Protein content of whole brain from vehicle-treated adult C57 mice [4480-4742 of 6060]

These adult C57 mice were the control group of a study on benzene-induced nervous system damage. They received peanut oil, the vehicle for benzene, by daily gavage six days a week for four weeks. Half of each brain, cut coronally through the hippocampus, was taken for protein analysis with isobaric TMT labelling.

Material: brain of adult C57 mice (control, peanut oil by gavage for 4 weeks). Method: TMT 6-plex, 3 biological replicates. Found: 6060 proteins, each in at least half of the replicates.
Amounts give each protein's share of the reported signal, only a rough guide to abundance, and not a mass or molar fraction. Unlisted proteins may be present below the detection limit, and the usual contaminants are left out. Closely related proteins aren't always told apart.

| symbol | description | share (ppm) |
| --- | --- | --- |
| Fgd4 | FYVE, RhoGEF and PH domain-containing protein 4 | 32 |
| Fads1 | Acyl-CoA (8-3)-desaturase | 32 |
| Ccdc50 | Coiled-coil domain-containing protein 50 | 32 |
| Olfm2 | Noelin-2 | 32 |
| Ccdc12 | Coiled-coil domain-containing protein 12 | 32 |
| Ldhd | Probable D-lactate dehydrogenase, mitochondrial | 32 |
| Cgnl1 | Cingulin-like protein 1 | 32 |
| Grk3 | G protein-coupled receptor kinase 3 | 32 |
| Slc12a9 | Solute carrier family 12 member 9 | 32 |
| Mtif2 | Translation initiation factor IF-2, mitochondrial | 32 |
| Anapc2 | Anaphase-promoting complex subunit 2 | 32 |
| Gosr2 | Golgi SNAP receptor complex member 2 | 32 |
| Rgs20 | Regulator of G-protein signaling 20 | 32 |
| Rnf34 | E3 ubiquitin-protein ligase RNF34 | 32 |
| Tacc2 | Transforming acidic coiled-coil-containing protein 2 | 32 |
| Antxr1 | Anthrax toxin receptor 1 | 32 |
| Cpne9 | Copine-9 | 32 |
| Vezt | Vezatin | 32 |
| Rbbp6 | E3 ubiquitin-protein ligase RBBP6 | 32 |
| Spryd4 | SPRY domain-containing protein 4 | 32 |
| Spag7 | Sperm-associated antigen 7 | 32 |
| Cacng4 | Voltage-dependent calcium channel gamma-4 subunit | 32 |
| Ubtd2/Ubtd1 | Ubiquitin domain-containing protein 2 | 32 |
| Ufm1 | Ubiquitin-fold modifier 1 | 32 |
| Telo2 | Telomere length regulation protein TEL2 homolog | 32 |
| Pdyn | Proenkephalin-B | 32 |
| Ppp3cc | Serine/threonine-protein phosphatase 2B catalytic subunit gamma isoform | 32 |
| Pde8a | High affinity cAMP-specific and IBMX-insensitive 3',5'-cyclic phosphodiesterase 8A | 32 |
| Rtn4r | Reticulon-4 receptor | 32 |
| Nprl2 | GATOR1 complex protein NPRL2 | 32 |
| Znf706 | Zinc finger protein 706 | 32 |
| Cwc27 | Spliceosome-associated protein CWC27 homolog | 32 |
| Amdhd2 | N-acetylglucosamine-6-phosphate deacetylase | 32 |
| Dmac1 | Distal membrane-arm assembly complex protein 1 | 32 |
| Mtnd4 | NADH-ubiquinone oxidoreductase chain 4 | 32 |
| Prmt7 | Protein arginine N-methyltransferase 7 | 32 |
| Ndufaf8 | NADH dehydrogenase [ubiquinone] 1 alpha subcomplex assembly factor 8 | 32 |
| Nt5c3b | 7-methylguanosine phosphate-specific 5'-nucleotidase | 32 |
| Bicd1 | Protein bicaudal D homolog 1 | 32 |
| Mtco1 | Cytochrome c oxidase subunit 1 | 32 |
| Gpr162 | Probable G-protein coupled receptor 162 | 32 |
| Pde6d | Retinal rod rhodopsin-sensitive cGMP 3',5'-cyclic phosphodiesterase subunit delta | 32 |
| Znf428 | Zinc finger protein 428 | 32 |
| Lrfn4 | Leucine-rich repeat and fibronectin type-III domain-containing protein 4 | 31 |
| Wdr81 | WD repeat-containing protein 81 | 31 |
| Ca11 | Carbonic anhydrase-related protein 11 | 31 |
| Dis3 | Exosome complex exonuclease RRP44 | 31 |
| Slc25a19 | Mitochondrial thiamine pyrophosphate carrier | 31 |
| Tmem33 | Transmembrane protein 33 | 31 |
| Golga7 | Golgin subfamily A member 7 | 31 |
| Rps6ka4 | Ribosomal protein S6 kinase alpha-4 | 31 |
| Kcnab1 | Voltage-gated potassium channel subunit beta-1 | 31 |
| Dnal1 | Dynein axonemal light chain 1 | 31 |
| Amt | Aminomethyltransferase, mitochondrial | 31 |
| Dnajc24 | DnaJ homolog subfamily C member 24 | 31 |
| Myof | Myoferlin | 31 |
| Mrpl38 | Large ribosomal subunit protein mL38 | 31 |
| Atg13 | Autophagy-related protein 13 | 31 |
| Gabrb3 | Gamma-aminobutyric acid receptor subunit beta-3 | 31 |
| Elp5 | Elongator complex protein 5 | 31 |
| Sdhaf4 | Succinate dehydrogenase assembly factor 4, mitochondrial | 31 |
| Gabra5 | Gamma-aminobutyric acid receptor subunit alpha-5 | 31 |
| Sh2d5 | SH2 domain-containing protein 5 | 31 |
| S1pr5 | Sphingosine 1-phosphate receptor 5 | 31 |
| Lrfn2 | Leucine-rich repeat and fibronectin type-III domain-containing protein 2 | 31 |
| Ostf1 | Osteoclast-stimulating factor 1 | 31 |
| Commd7 | COMM domain-containing protein 7 | 31 |
| Frmd4a | FERM domain-containing protein 4A | 31 |
| Memo1 | Protein MEMO1 | 31 |
| Dffa | DNA fragmentation factor subunit alpha | 31 |
| Fkbp1b | Peptidyl-prolyl cis-trans isomerase FKBP1B | 31 |
| Megf9 | Multiple epidermal growth factor-like domains protein 9 | 31 |
| Cdh20 | Cadherin-20 | 31 |
| Tamalin | General receptor for phosphoinositides 1-associated scaffold protein | 31 |
| Unc119 | Protein unc-119 homolog A | 31 |
| Dcx | Neuronal migration protein doublecortin | 31 |
| Rbm28 | RNA-binding protein 28 | 31 |
| Timp2 | Metalloproteinase inhibitor 2 | 31 |
| Snx9 | Sorting nexin-9 | 31 |
| Hsd17b12 | Very-long-chain 3-oxoacyl-CoA reductase | 31 |
| Tesc | Calcineurin B homologous protein 3 | 31 |
| Tbl1xr1 | F-box-like/WD repeat-containing protein TBL1XR1 | 31 |
| Ndufb3 | NADH dehydrogenase [ubiquinone] 1 beta subcomplex subunit 3 | 31 |
| Dnttip2 | Deoxynucleotidyltransferase terminal-interacting protein 2 | 31 |
| Neto1 | Neuropilin and tolloid-like protein 1 | 31 |
| Jchain | Immunoglobulin J chain | 31 |
| B4gat1 | Beta-1,4-glucuronyltransferase 1 | 30 |
| Slc29a2 | Equilibrative nucleoside transporter 2 | 30 |
| Sco2 | Protein SCO2 homolog, mitochondrial | 30 |
| Ptprk | Receptor-type tyrosine-protein phosphatase kappa | 30 |
| Mob2 | MOB kinase activator 2 | 30 |
| Mfsd6 | Major facilitator superfamily domain-containing protein 6 | 30 |
| Pi4kb | Phosphatidylinositol 4-kinase beta | 30 |
| Cep131 | Centrosomal protein of 131 kDa | 30 |
| Ubxn2b | UBX domain-containing protein 2B | 30 |
| Plekho2 | Pleckstrin homology domain-containing family O member 2 | 30 |
| Phf14 | PHD finger protein 14 | 30 |
| Sp100/Csprs | Nuclear autoantigen Sp-100 | 30 |
| Lsm5 | U6 snRNA-associated Sm-like protein LSm5 | 30 |
| B4galnt1 | Beta-1,4 N-acetylgalactosaminyltransferase 1 | 30 |
| Itih5 | Inter-alpha-trypsin inhibitor heavy chain H5 | 30 |
| Cacnb2 | Voltage-dependent L-type calcium channel subunit beta-2 | 30 |
| Mrpl19 | Large ribosomal subunit protein bL19m | 30 |
| Wtap | Pre-mRNA-splicing regulator WTAP | 30 |
| Adam9 | Disintegrin and metalloproteinase domain-containing protein 9 | 30 |
| Bnip3 | BCL2/adenovirus E1B 19 kDa protein-interacting protein 3 | 30 |
| Dusp15 | Dual specificity protein phosphatase 15 | 30 |
| Jund/Jun | Transcription factor JunD | 30 |
| Pik3c2a | Phosphatidylinositol 4-phosphate 3-kinase C2 domain-containing subunit alpha | 30 |
| Cnot10 | CCR4-NOT transcription complex subunit 10 | 30 |
| Rlig1 | RNA ligase 1 | 30 |
| Gpc5 | Glypican-5 | 30 |
| Cdc27 | Cell division cycle protein 27 homolog | 30 |
| Bace1 | Beta-secretase 1 | 30 |
| Hrh1 | Histamine H1 receptor | 30 |
| Hcls1 | Hematopoietic lineage cell-specific protein | 30 |
| Chmp1b2 | Charged multivesicular body protein 1B2 | 30 |
| Aup1 | Lipid droplet-regulating VLDL assembly factor AUP1 | 30 |
| Pom121 | Nuclear envelope pore membrane protein POM 121 | 30 |
| Rab34 | Ras-related protein Rab-34 | 30 |
| Cmtm4 | CKLF-like MARVEL transmembrane domain-containing protein 4 | 30 |
| Ranbp10 | Ran-binding protein 10 | 30 |
| Shoc2 | Leucine-rich repeat protein SHOC-2 | 30 |
| Ube2d1 | Ubiquitin-conjugating enzyme E2 D1 | 30 |
| Rundc3b | RUN domain-containing protein 3B | 30 |
| Ca1 | Carbonic anhydrase 1 | 30 |
| Arc | Activity-regulated cytoskeleton-associated protein | 30 |
| Pla2g6 | 85/88 kDa calcium-independent phospholipase A2 | 30 |
| Cdk9 | Cyclin-dependent kinase 9 | 30 |
| Prpf40b | Pre-mRNA-processing factor 40 homolog B | 30 |
| Kcnq5 | Potassium voltage-gated channel subfamily KQT member 5 | 30 |
| Dvl1 | Segment polarity protein dishevelled homolog DVL-1 | 30 |
| Bax | Apoptosis regulator BAX | 30 |
| Nsg2 | Neuronal vesicle trafficking-associated protein 2 | 30 |
| Nab2 | NGFI-A-binding protein 2 | 30 |
| Abhd11 | sn-1-specific diacylglycerol lipase ABHD11 | 30 |
| Txndc17 | Thioredoxin domain-containing protein 17 | 30 |
| S1pr1 | Sphingosine 1-phosphate receptor 1 | 30 |
| Ppip5k2 | Inositol hexakisphosphate and diphosphoinositol-pentakisphosphate kinase 2 | 30 |
| Prmt3 | Protein arginine N-methyltransferase 3 | 30 |
| Q9CPS8 | Small membrane A-kinase anchor protein | 30 |
| Nqo2 | Ribosyldihydronicotinamide dehydrogenase [quinone] | 30 |
| Ngp | Neutrophilic granule protein | 30 |
| Mrpl48 | Large ribosomal subunit protein mL48 | 30 |
| Endog | Endonuclease G, mitochondrial | 29 |
| Lias | Lipoyl synthase, mitochondrial | 29 |
| Rhobtb2/Rhobtb1 | Rho-related BTB domain-containing protein 2 | 29 |
| Larp6 | La-related protein 6 | 29 |
| Alg5 | Dolichyl-phosphate beta-glucosyltransferase | 29 |
| Q8VE95 | UPF0598 protein C8orf82 homolog | 29 |
| Camta1 | Calmodulin-binding transcription activator 1 | 29 |
| Ttc38 | Tetratricopeptide repeat protein 38 | 29 |
| Ptpn4 | Tyrosine-protein phosphatase non-receptor type 4 | 29 |
| Cnpy4 | Protein canopy homolog 4 | 29 |
| Dus3l | tRNA-dihydrouridine(47) synthase [NAD(P)(+)]-like | 29 |
| Fads2 | Acyl-CoA 6-desaturase | 29 |
| Akap1 | A-kinase anchor protein 1, mitochondrial | 29 |
| Mast4 | Microtubule-associated serine/threonine-protein kinase 4 | 29 |
| Cd99l2 | CD99 antigen-like protein 2 | 29 |
| Rem2 | GTP-binding protein REM 2 | 29 |
| Maco1 | Macoilin | 29 |
| Prrc2b | Protein PRRC2B | 29 |
| Q9D937 | Uncharacterized protein C11orf98 homolog | 29 |
| Commd5 | COMM domain-containing protein 5 | 29 |
| Xk | Endoplasmic reticulum membrane adapter protein XK | 29 |
| Mrpl55 | Large ribosomal subunit protein mL55 | 29 |
| Senp7 | Sentrin-specific protease 7 | 29 |
| Mtpap | Poly(A) RNA polymerase, mitochondrial | 29 |
| Maip1 | m-AAA protease-interacting protein 1, mitochondrial | 29 |
| Mettl3 | N(6)-adenosine-methyltransferase catalytic subunit METTL3 | 29 |
| Tmem151a | Transmembrane protein 151A | 29 |
| Rbck1 | RanBP-type and C3HC4-type zinc finger-containing protein 1 | 29 |
| Srp14 | Signal recognition particle 14 kDa protein | 29 |
| Rela | Transcription factor p65 | 29 |
| Acp6 | Lysophosphatidic acid phosphatase type 6 | 29 |
| Slc25a44 | Solute carrier family 25 member 44 | 29 |
| Vstm2a | V-set and transmembrane domain-containing protein 2A | 29 |
| Oxa1l | Mitochondrial inner membrane protein OXA1L | 29 |
| Cavin2 | Caveolae-associated protein 2 | 29 |
| Ankrd46 | Ankyrin repeat domain-containing protein 46 | 29 |
| Apoh | Beta-2-glycoprotein 1 | 29 |
| Wrnip1 | ATPase WRNIP1 | 29 |
| Col6a1 | Collagen alpha-1(VI) chain | 29 |
| Serpinb8 | Serpin B8 | 29 |
| Igfbp5 | Insulin-like growth factor-binding protein 5 | 29 |
| Ctdp1 | RNA polymerase II subunit A C-terminal domain phosphatase | 29 |
| Coq7 | NADPH-dependent 3-demethoxyubiquinone 3-hydroxylase, mitochondrial | 29 |
| Man2b1 | Lysosomal alpha-mannosidase | 29 |
| Bcl10 | B-cell lymphoma/leukemia 10 | 29 |
| Tcf25 | Ribosome quality control complex subunit TCF25 | 29 |
| Yeats4 | YEATS domain-containing protein 4 | 29 |
| Osbpl2 | Oxysterol-binding protein-related protein 2 | 29 |
| Lum | Lumican | 29 |
| Daglb | Diacylglycerol lipase-beta | 29 |
| Pin4 | Peptidyl-prolyl cis-trans isomerase NIMA-interacting 4 | 29 |
| Saal1 | Protein SAAL1 | 29 |
| Pigs | GPI-anchor transamidase component PIGS | 28 |
| Paox | Peroxisomal N(1)-acetyl-spermine/spermidine oxidase | 28 |
| Rbbp7 | Histone-binding protein RBBP7 | 28 |
| Ythdf1 | YTH domain-containing family protein 1 | 28 |
| Swap70 | Switch-associated protein 70 | 28 |
| Cdk11b | Cyclin-dependent kinase 11B | 28 |
| Raf1 | RAF proto-oncogene serine/threonine-protein kinase | 28 |
| Bbs9 | Protein PTHB1 | 28 |
| Sgsm3 | Small G protein signaling modulator 3 | 28 |
| Mrpl50 | Large ribosomal subunit protein mL50 | 28 |
| Fcgrt | IgG receptor FcRn large subunit p51 | 28 |
| Adcyap1r1 | Pituitary adenylate cyclase-activating polypeptide type I receptor | 28 |
| Sf3b5 | Splicing factor 3B subunit 5 | 28 |
| Apbb1ip | Amyloid beta A4 precursor protein-binding family B member 1-interacting protein | 28 |
| Smim20/Kif21b | Small integral membrane protein 20 | 28 |
| Slc5a3 | Sodium/myo-inositol cotransporter | 28 |
| Usp22/Usp27x | Ubiquitin carboxyl-terminal hydrolase 22 | 28 |
| Jak1 | Tyrosine-protein kinase JAK1 | 28 |
| Rwdd2a | RWD domain-containing protein 2A | 28 |
| Dennd5a | DENN domain-containing protein 5A | 28 |
| Herc2 | E3 ubiquitin-protein ligase HERC2 | 28 |
| Zc3h14 | Zinc finger CCCH domain-containing protein 14 | 28 |
| Pon2 | Serum paraoxonase/arylesterase 2 | 28 |
| Krit1 | Krev interaction trapped protein 1 | 28 |
| Ntaq1 | Protein N-terminal glutamine amidohydrolase | 28 |
| Ipo13 | Importin-13 | 28 |
| Pecam1 | Platelet endothelial cell adhesion molecule | 28 |
| Uros | Uroporphyrinogen-III synthase | 28 |
| Rgs3 | Regulator of G-protein signaling 3 | 28 |
| Hm13 | Signal peptide peptidase | 28 |
| Naprt | Nicotinate phosphoribosyltransferase | 28 |
| Reln | Reelin | 28 |
| Exosc10 | Exosome complex component 10 | 28 |
| Slc7a2 | Cationic amino acid transporter 2 | 28 |
| Trir | Telomerase RNA component interacting RNase | 28 |
| Atrnl1 | Attractin-like protein 1 | 28 |
| Cdc26 | Anaphase-promoting complex subunit CDC26 | 28 |
| Wdsub1 | WD repeat, SAM and U-box domain-containing protein 1 | 28 |
| Acy3 | N-acyl-aromatic-L-amino acid amidohydrolase (carboxylate-forming) | 28 |
| Minpp1 | Multiple inositol polyphosphate phosphatase 1 | 28 |
| Grsf1 | G-rich sequence factor 1 | 28 |
| Smug1 | Single-strand selective monofunctional uracil DNA glycosylase | 28 |
| Apoc3 | Apolipoprotein C-III | 28 |
| Cep350 | Centrosome-associated protein 350 | 28 |
| Usp34 | Ubiquitin carboxyl-terminal hydrolase 34 | 28 |
| Ccdc85b | Coiled-coil domain-containing protein 85B | 28 |
| Itga3 | Integrin alpha-3 | 28 |
| Mmp17 | Matrix metalloproteinase-17 | 28 |
| Osbpl10 | Oxysterol-binding protein-related protein 10 | 27 |
| Agpat1 | 1-acyl-sn-glycerol-3-phosphate acyltransferase alpha | 27 |
| Ercc2 | General transcription and DNA repair factor IIH helicase subunit XPD | 27 |
| Tdrd7 | Tudor domain-containing protein 7 | 27 |
| Slc18a2 | Synaptic vesicular amine transporter | 27 |
| Azi2 | 5-azacytidine-induced protein 2 | 27 |
| Snx19 | Sorting nexin-19 | 27 |
| Rgs8 | Regulator of G-protein signaling 8 | 27 |
| Ankrd63 | Ankyrin repeat domain-containing protein 63 | 27 |
| Paip2b | Polyadenylate-binding protein-interacting protein 2B | 27 |
| Pard3 | Partitioning defective 3 homolog | 27 |
| Brd8 | Bromodomain-containing protein 8 | 27 |
| Tmem115 | Transmembrane protein 115 | 27 |
| Dpm1 | Dolichol-phosphate mannosyltransferase subunit 1 | 27 |
| Kcnip2 | A-type potassium channel modulatory protein KCNIP2 | 27 |
| Lifr | Leukemia inhibitory factor receptor | 27 |
| Chd5 | Chromodomain-helicase-DNA-binding protein 5 | 27 |
| Fan1 | Fanconi-associated nuclease 1 | 27 |
| Hemk2 | Methyltransferase HEMK2 | 27 |